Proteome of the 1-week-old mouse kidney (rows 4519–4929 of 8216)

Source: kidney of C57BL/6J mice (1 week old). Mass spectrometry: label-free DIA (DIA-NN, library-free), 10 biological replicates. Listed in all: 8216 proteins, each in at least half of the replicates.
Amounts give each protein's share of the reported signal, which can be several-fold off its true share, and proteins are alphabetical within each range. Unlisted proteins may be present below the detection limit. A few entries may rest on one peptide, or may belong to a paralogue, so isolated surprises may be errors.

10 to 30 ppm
Symbol	Protein name
A1cf	APOBEC1 complementation factor
Abhd10	Palmitoyl-protein thioesterase ABHD10, mitochondrial
Abhd6	Monoacylglycerol lipase ABHD6
Abitram	Protein Abitram
Acaca	Acetyl-CoA carboxylase 1
Acbd5	Acyl-CoA-binding domain-containing protein 5
Acnat1	Acyl-coenzyme A amino acid N-acyltransferase 1
Acot3	Acyl-coenzyme A thioesterase 3
Adgre5	Adhesion G protein-coupled receptor E5
Adipoq	Adiponectin
Adss1	Adenylosuccinate synthetase isozyme 1
Afap1	Actin filament-associated protein 1
Afm	Afamin
Aldh8a1	2-aminomuconic semialdehyde dehydrogenase
Alkbh3	Alpha-ketoglutarate-dependent dioxygenase alkB homolog 3
Alkbh5	RNA demethylase ALKBH5
Alox12	Polyunsaturated fatty acid lipoxygenase ALOX12
Anapc7	Anaphase-promoting complex subunit 7
Ankrd13a	Ankyrin repeat domain-containing protein 13A
Ankrd28	Serine/threonine-protein phosphatase 6 regulatory ankyrin repeat subunit A
Aox1	Aldehyde oxidase 1
Aox4	Aldehyde oxidase 4
Appl2	DCC-interacting protein 13-beta
Aqp11	Aquaporin-11
Arhgap10	Rho GTPase-activating protein 10
Arhgap29	Rho GTPase-activating protein 29
Arhgap35	Rho GTPase-activating protein 35
Arhgef18	Rho guanine nucleotide exchange factor 18
Arid1b	AT-rich interactive domain-containing protein 1B
Asap3	Arf-GAP with SH3 domain, ANK repeat and PH domain-containing protein 3
Ash2l	Set1/Ash2 histone methyltransferase complex subunit ASH2
Atl2	Atlastin-2
Bag3	BAG family molecular chaperone regulator 3
Bag5	BAG family molecular chaperone regulator 5
Bcas3	BCAS3 microtubule associated cell migration factor
Bicc1	Protein bicaudal C homolog 1
Bst2	Bone marrow stromal antigen 2
Btaf1	B-TFIID TATA-box-binding protein-associated factor 1
Calcrl	Calcitonin gene-related peptide type 1 receptor
Capn6	Calpain-6
Carnmt1	Carnosine N-methyltransferase
Caskin1	Caskin-1
Cav2	Caveolin-2
Ccdc141	Coiled-coil domain-containing protein 141
Cd109	CD109 antigen
Cd44	CD44 antigen
Cdc123	Translation initiation factor eIF2 assembly protein
Cdc42ep4	Cdc42 effector protein 4
Cdh24	Cadherin-24
Cdk2	Cyclin-dependent kinase 2
Cdk7	Cyclin-dependent kinase 7
Cdkn2aipnl	CDKN2AIP N-terminal-like protein
Cebpzos	Protein CEBPZOS
Celsr1	Cadherin EGF LAG seven-pass G-type receptor 1
Cep170	Centrosomal protein of 170 kDa
Cers6	Ceramide synthase 6
Cetn1	Centrin-1
Cgref1	Cell growth regulator with EF hand domain protein 1
Champ1	Chromosome alignment-maintaining phosphoprotein 1
Chkb	Choline/ethanolamine kinase
Ciao2a	Cytosolic iron-sulfur assembly component 2A
Clasp2	CLIP-associating protein 2
Clcc1	Chloride channel CLIC-like protein 1
Cmc1	COX assembly mitochondrial protein homolog
Cog1	Conserved oligomeric Golgi complex subunit 1
Cog8	Conserved oligomeric Golgi complex subunit 8
Col11a1	Collagen alpha-1(XI) chain
Cox15	Heme A synthase COX15
Cracd	Capping protein-inhibiting regulator of actin dynamics
Cstdc4	Cystatin domain-containing 4
Ctc1	CST complex subunit CTC1
Ctdsp1	Carboxy-terminal domain RNA polymerase II polypeptide A small phosphatase 1
Cttnbp2nl	CTTNBP2 N-terminal-like protein
Cul7	Cullin-7
Cyfip2	Cytoplasmic FMR1-interacting protein 2
Dab2ip	Disabled homolog 2-interacting protein
Dcun1d4	DCN1-like protein 4
Dcun1d5	DCN1-like protein 5
Ddx41	Probable ATP-dependent RNA helicase DDX41
Ddx47	Probable ATP-dependent RNA helicase DDX47
Ddx50	ATP-dependent RNA helicase DDX50
Degs1	Sphingolipid delta(4)-desaturase DES1
Deptor	DEP domain-containing mTOR-interacting protein
Dffa	DNA fragmentation factor subunit alpha
Dip2b	Disco-interacting protein 2 homolog B
Dnaaf9	Dynein axonemal assembly factor 9
Dnajb6	DnaJ homolog subfamily B member 6
Dnajc24	DnaJ homolog subfamily C member 24
Dnajc5	DnaJ homolog subfamily C member 5
Dnmbp	Dynamin-binding protein
Dok1	Docking protein 1
Dpy19l1	Protein C-mannosyl-transferase DPY19L1
Dpyd	Dihydropyrimidine dehydrogenase [NADP(+)]
Dtnb	Dystrobrevin beta
Dvl3	Segment polarity protein dishevelled homolog DVL-3
Ebna1bp2	Probable rRNA-processing protein EBP2
Ecm1	Extracellular matrix protein 1
Egfr	Epidermal growth factor receptor
Ehmt2	Histone-lysine N-methyltransferase EHMT2
Eif2b2	Translation initiation factor eIF2B subunit beta
Elovl5	Very long chain fatty acid elongase 5
Emg1	Ribosomal RNA small subunit methyltransferase NEP1
Enpp1	Ectonucleotide pyrophosphatase/phosphodiesterase family member 1
Ephb4	Ephrin type-B receptor 4
Epn2	Epsin-2
Espn	Espin
Esrp2	Epithelial splicing regulatory protein 2
Etfrf1	Electron transfer flavoprotein regulatory factor 1
Evl	Ena/VASP-like protein
Exoc3l2	Exocyst complex component 3-like 2
Extl2	Exostosin-like 2
Fam20b	Glycosaminoglycan xylosylkinase
Fam210a	Protein FAM210A
Fhip2a	FHF complex subunit HOOK interacting protein 2A
Fkbp7	Peptidyl-prolyl cis-trans isomerase FKBP7
Fmnl1	Formin-like protein 1
Fnbp4	Formin-binding protein 4
Fndc3a	Fibronectin type-III domain-containing protein 3A
Fntb	Protein farnesyltransferase subunit beta
Foxk1	Forkhead box protein K1
Fras1	Extracellular matrix organizing protein FRAS1
Frmd4a	FERM domain-containing protein 4A
Frmd8	FERM domain-containing protein 8
Frzb	Secreted frizzled-related protein 3
Fut8	Alpha-(1,6)-fucosyltransferase
Fyco1	FYVE and coiled-coil domain-containing protein 1
Fzd1	Frizzled-1
G6pc3	Glucose-6-phosphatase 3
Galnt3	Polypeptide N-acetylgalactosaminyltransferase 3
Ggcx	Vitamin K-dependent gamma-carboxylase
Ggh	Gamma-glutamyl hydrolase
Glmn	Glomulin
Glod5	Glyoxalase domain-containing protein 5
Gng10	Guanine nucleotide-binding protein G(I)/G(S)/G(O) subunit gamma-10
Golim4	Golgi integral membrane protein 4
Golm2	Protein GOLM2
Golph3l	Golgi phosphoprotein 3-like
Gpc1	Glypican-1
Grap2	GRB2-related adaptor protein 2
Gripap1	GRIP1-associated protein 1
Gsdmd	Gasdermin-D
Gtf2e1	General transcription factor IIE subunit 1
Gtf2e2	General transcription factor IIE subunit 2
Gtf2f1	General transcription factor IIF subunit 1
Hax1	HCLS1-associated protein X-1
Hdac7	Histone deacetylase 7
Heatr3	HEAT repeat-containing protein 3
Heatr5b	HEAT repeat-containing protein 5B
Homer1	Homer protein homolog 1
Igf2	Insulin-like growth factor 2
Igfbp5	Insulin-like growth factor-binding protein 5
Ighv6-3	Immunoglobulin heavy variable 6-3
Igkv14-111	Immunoglobulin kappa variable 14-111
Igkv8-30	Immunoglobulin kappa chain variable 8-30
Inppl1	Phosphatidylinositol 3,4,5-trisphosphate 5-phosphatase 2
Ipo8	Importin-8
Iqsec1	IQ motif and SEC7 domain-containing protein 1
Itih5	Inter-alpha-trypsin inhibitor heavy chain H5
Kctd11	BTB/POZ domain-containing protein KCTD11
Kif22	Kinesin-like protein KIF22
Kpna1	Importin subunit alpha-5
Krt2	Keratin, type II cytoskeletal 2 epidermal
Krt78	Keratin 78
Lemd3	Inner nuclear membrane protein Man1
Leo1	RNA polymerase-associated protein LEO1
Lmod1	Leiomodin-1
Lpgat1	Acyl-CoA:lysophosphatidylglycerol acyltransferase 1
Lrrc8a	Volume-regulated anion channel subunit LRRC8A
Lsm14b	Protein LSM14 homolog B
Lss	Lanosterol synthase
Ltn1	E3 ubiquitin-protein ligase listerin
Map3k20	Mitogen-activated protein kinase kinase kinase 20
Mcm3ap	Germinal-center associated nuclear protein
Mcur1	Mitochondrial calcium uniporter regulator 1
Meaf6	Chromatin modification-related protein MEAF6
Mettl16	RNA N(6)-adenosine-methyltransferase METTL16
Mgat1	Alpha-1,3-mannosyl-glycoprotein 2-beta-N-acetylglucosaminyltransferase
Mical1	[F-actin]-monooxygenase MICAL1
Micu1	Calcium uptake protein 1, mitochondrial
Mink1	Misshapen-like kinase 1
Misp	Mitotic interactor and substrate of PLK1
Mmaa	Methylmalonic aciduria type A homolog, mitochondrial
Mmab	Corrinoid adenosyltransferase MMAB
Mob2	MOB kinase activator 2
Mog	Myelin-oligodendrocyte glycoprotein
Mpp7	MAGUK p55 subfamily member 7
Mre11	Double-strand break repair protein MRE11
Mrpl54	Large ribosomal subunit protein mL54
Mtmr6	Phosphatidylinositol-3,5-bisphosphate 3-phosphatase MTMR6
Mul1	Mitochondrial ubiquitin ligase activator of NFKB 1
Mvk	Mevalonate kinase
Mzt2	Mitotic-spindle organizing protein 2
Nabp2	SOSS complex subunit B1
Nat2	Arylamine N-acetyltransferase 2
Nbea	Neurobeachin
Nbr1	Next to BRCA1 gene 1 protein
Ncan	Neurocan core protein
Negr1	Neuronal growth regulator 1
Nfkb1	Nuclear factor NF-kappa-B p105 subunit
Nlrx1	NLR family member X1
Nmi	N-myc-interactor
Nmt2	Glycylpeptide N-tetradecanoyltransferase 2
Nop10	H/ACA ribonucleoprotein complex subunit 3
Nosip	Nitric oxide synthase-interacting protein
Npc1	NPC intracellular cholesterol transporter 1
Nr2c2	Nuclear receptor subfamily 2 group C member 2
Nt5dc1	5'-nucleotidase domain-containing protein 1
Nubp2	Cytosolic Fe-S cluster assembly factor NUBP2
Nudt10/Nudt11	Diphosphoinositol polyphosphate phosphohydrolase 3-alpha
Nudt7	Peroxisomal coenzyme A diphosphatase NUDT7
Nufip2	FMR1-interacting protein NUFIP2
Nup43	Nucleoporin Nup43
Obsl1	Obscurin-like protein 1
Olfml2a	Olfactomedin-like protein 2A
Osbpl2	Oxysterol-binding protein-related protein 2
Padi2	Protein-arginine deiminase type-2
Pank1	Pantothenate kinase 1
Parg	Poly(ADP-ribose) glycohydrolase
Pcbp3	Poly(rC)-binding protein 3
Pdcl	Phosducin-like protein
Pde2a	cGMP-dependent 3',5'-cyclic phosphodiesterase
Pde3a	cGMP-inhibited 3',5'-cyclic phosphodiesterase 3A
Pex11a	Peroxisomal membrane protein 11A
Pex11b	Peroxisomal membrane protein 11B
Phax	Phosphorylated adapter RNA export protein
Phf12	PHD finger protein 12
Phip	PH-interacting protein
Phkb	Phosphorylase b kinase regulatory subunit beta
Phldb1	Pleckstrin homology-like domain family B member 1
Phykpl	5-phosphohydroxy-L-lysine phospho-lyase
Pik3r4	Phosphoinositide 3-kinase regulatory subunit 4
Pip4k2a	Phosphatidylinositol 5-phosphate 4-kinase type-2 alpha
Pkp4	Plakophilin-4
Pla2g15	Lysosomal phospholipase A and acyltransferase
Plekhf1	Pleckstrin homology domain-containing family F member 1
Plekhh2	Pleckstrin homology domain-containing family H member 2
Plin1	Perilipin-1
Plpp2	Phospholipid phosphatase 2
Plxdc2	Plexin domain-containing protein 2
Plxna1	Plexin-A1
Plxnd1	Plexin-D1
Pm20d1	N-fatty-acyl-amino acid synthase/hydrolase PM20D1
Pnpla6	Patatin-like phospholipase domain-containing protein 6
Pnpla8	Calcium-independent phospholipase A2-gamma
Pold2	DNA polymerase delta subunit 2
Polr2j	DNA-directed RNA polymerase II subunit RPB11
Pon2	Serum paraoxonase/arylesterase 2
Ppil3	Peptidyl-prolyl cis-trans isomerase-like 3
Ppp1r11	E3 ubiquitin-protein ligase PPP1R11
Ppp1r13b	Apoptosis-stimulating of p53 protein 1
Ppp1r14b	Protein phosphatase 1 regulatory subunit 14B
Ppp2r1b	Serine/threonine-protein phosphatase 2A 65 kDa regulatory subunit A beta isoform
Prdm11	PR domain-containing protein 11
Prdm16	Histone-lysine N-methyltransferase PRDM16
Prmt9	Protein arginine N-methyltransferase 9
Prr3	Proline-rich protein 3
Prrc2a	Protein PRRC2A
Psmd10	26S proteasome non-ATPase regulatory subunit 10
Pten	Phosphatidylinositol 3,4,5-trisphosphate 3-phosphatase and dual-specificity protein phosphatase PTEN
Ptn	Pleiotrophin
Ptpn2	Tyrosine-protein phosphatase non-receptor type 2
Pum3	Pumilio homolog 3
Pus10	tRNA pseudouridine synthase Pus10
Q9CRC3	UPF0235 protein C15orf40 homolog
Qsox1	Sulfhydryl oxidase 1
Rab23	Ras-related protein Rab-23
Rab32	Ras-related protein Rab-32
Rabgef1	Rab5 GDP/GTP exchange factor
Raf1	RAF proto-oncogene serine/threonine-protein kinase
Ranbp10	Ran-binding protein 10
Rap1gap	Rap1 GTPase-activating protein 1
Rap2a	Ras-related protein Rap-2a
Raph1	Ras association (RalGDS/AF-6) and pleckstrin homology domains 1
Rdh10	Retinol dehydrogenase 10
Reep6	Receptor expression-enhancing protein 6
Relch	RAB11-binding protein RELCH
Rem1	GTP-binding protein REM 1
Rgl3	Ral guanine nucleotide dissociation stimulator-like 3
Rilpl1	RILP-like protein 1
Ripor1	Rho family-interacting cell polarization regulator 1
Rnaseh2a	Ribonuclease H2 subunit A
Rnaseh2b	Ribonuclease H2 subunit B
Rnf113a2	Ring finger protein 113A2
Rnf126	E3 ubiquitin-protein ligase RNF126
Rngtt	mRNA-capping enzyme
Robo2	Roundabout homolog 2
Rpap3	RNA polymerase II-associated protein 3
Rpp38	Ribonuclease P protein subunit p38
Rprd1a	Regulation of nuclear pre-mRNA domain-containing protein 1A
Rrp9	U3 small nucleolar RNA-interacting protein 2
Sap30bp	SAP30-binding protein
Sap30l	Histone deacetylase complex subunit SAP30L
Sarg	Specifically androgen-regulated gene protein
Sars2	Serine--tRNA ligase, mitochondrial
Sat2	Thialysine N-epsilon-acetyltransferase
Scaf11	SR-related CTD-associated factor 11
Scyl1	N-terminal kinase-like protein
Sdhaf2	Succinate dehydrogenase assembly factor 2, mitochondrial
Selenoo	Protein adenylyltransferase SelO, mitochondrial
Senp3	Sentrin-specific protease 3
Serinc1	Serine incorporator 1
Serpina3m	Serine protease inhibitor A3M
Serpind1	Heparin cofactor 2
Sft2d3	Vesicle transport protein SFT2C
Sfxn5	Sideroflexin-5
Sgsh	Heparan N-sulfatase
Sh2b1	SH2B adapter protein 1
Sh3gl2	Endophilin-A1
Shc1	SHC-transforming protein 1
Shoc2	Leucine-rich repeat protein SHOC-2
Shroom3	Protein Shroom3
Siglec1	Sialoadhesin
Siglec5	Sialic acid-binding Ig-like lectin 5
Sik3	Serine/threonine-protein kinase SIK3
Sipa1	Signal-induced proliferation-associated protein 1
Slain2	SLAIN motif-containing protein 2
Slc1a1	Excitatory amino acid transporter 3
Slc1a5	Neutral amino acid transporter B(0)
Slc25a42	Mitochondrial coenzyme A transporter SLC25A42
Slc31a1	High affinity copper uptake protein 1
Slc35b4	Nucleotide sugar transporter SLC35B4
Slc39a7	Zinc transporter SLC39A7
Slco2a1	Solute carrier organic anion transporter family member 2A1
Smad5	Mothers against decapentaplegic homolog 5
Smap	Small acidic protein
Smg8	Nonsense-mediated mRNA decay factor SMG8
Smpd1	Sphingomyelin phosphodiesterase
Sp100	Nuclear autoantigen Sp-100
Specc1l	Cytospin-A
Spg7	Mitochondrial inner membrane m-AAA protease component paraplegin
Spin1	Spindlin-1
Spire1	Protein spire homolog 1
Spns1	Protein spinster homolog 1
Spryd7	SPRY domain-containing protein 7
Sptlc1	Serine palmitoyltransferase 1
Sqstm1	Sequestosome-1
Srgap2	SLIT-ROBO Rho GTPase-activating protein 2
Stab1	Stabilin-1
Sulf1	Extracellular sulfatase Sulf-1
Sult1b1	Sulfotransferase 1B1
Sun1	SUN domain-containing protein 1
Surf1	Surfeit locus protein 1
Surf6	Surfeit locus protein 6
Syne1	Nesprin-1
Syngr1	Synaptogyrin-1
Synrg	Synergin gamma
Tars2	Threonine--tRNA ligase, mitochondrial
Tatdn1	Deoxyribonuclease TATDN1
Tcirg1	V-type proton ATPase subunit a
Tdrd3	Tudor domain-containing protein 3
Ten1	CST complex subunit TEN1
Tha1	L-threonine aldolase
Them4	Acyl-coenzyme A thioesterase THEM4
Thsd7a	Thrombospondin type-1 domain-containing protein 7A
Timm10b	Mitochondrial import inner membrane translocase subunit Tim10 B
Tle5	TLE family member 5
Tmem123	Porimin
Tmem126b	Complex I assembly factor TMEM126B, mitochondrial
Tmem147	BOS complex subunit TMEM147
Tmem160	Transmembrane protein 160
Tmem205	Transmembrane protein 205
Tmem256	Transmembrane protein 256
Tmem87a	Transmembrane protein 87A
Tmem87b	Transmembrane protein 87B
Tmem9	Proton-transporting V-type ATPase complex assembly regulator TMEM9
Tmf1	TATA element modulatory factor
Tns2	Tensin-2
Tox4	TOX high mobility group box family member 4
Tp53bp2	Apoptosis-stimulating of p53 protein 2
Tpcn1	Two pore calcium channel protein 1
Tppp3	Tubulin polymerization-promoting protein family member 3
Tradd	Tumor necrosis factor receptor type 1-associated DEATH domain protein
Trappc2	Trafficking protein particle complex subunit 2
Triap1	TP53-regulated inhibitor of apoptosis 1
Trmt10c	tRNA methyltransferase 10 homolog C
Trrap	Transformation/transcription domain-associated protein
Tspo	Translocator protein
Tsr1	Pre-rRNA-processing protein TSR1 homolog
Tssc4	U5 small nuclear ribonucleoprotein TSSC4
Ttc33	Tetratricopeptide repeat protein 33
Tubgcp3	Gamma-tubulin complex component 3
Tusc3	Dolichyl-diphosphooligosaccharide--protein glycosyltransferase subunit TUSC3
Txnrd3	Thioredoxin reductase 3
Uap1	UDP-N-acetylhexosamine pyrophosphorylase
Ubac2	Ubiquitin-associated domain-containing protein 2
Ube2f	NEDD8-conjugating enzyme UBE2F
Ubl7	Ubiquitin-like protein 7
Uhrf1	E3 ubiquitin-protein ligase UHRF1
Uhrf2	E3 ubiquitin-protein ligase UHRF2
Uprt	Uracil phosphoribosyltransferase homolog
Uqcc5	Ubiquinol-cytochrome c reductase complex assembly factor 5
Usp19	Ubiquitin carboxyl-terminal hydrolase 19
Usp46	Ubiquitin carboxyl-terminal hydrolase 46
Utp4	U3 small nucleolar RNA-associated protein 4 homolog
Vamp2	Vesicle-associated membrane protein 2
Vamp5	Vesicle-associated membrane protein 5
Vmn2r97	Vomeronasal 2, receptor 97
Wdr45b	WD repeat domain phosphoinositide-interacting protein 3
Wdr48	WD repeat-containing protein 48
Wdr70	WD repeat-containing protein 70
Wrnip1	ATPase WRNIP1
Yipf3	Protein YIPF3
Ythdf1	YTH domain-containing family protein 1
Zc2hc1a	Zinc finger C2HC domain-containing protein 1A
Zc3h13	Zinc finger CCCH domain-containing protein 13
Zeb2	Zinc finger E-box-binding homeobox 2
Zfp82	Zinc finger protein 82
Zfyve16	Zinc finger FYVE domain-containing protein 16
Zkscan3	Zinc finger protein with KRAB and SCAN domains 3
Zmat2	Zinc finger matrin-type protein 2
Znf185	Zinc finger protein 185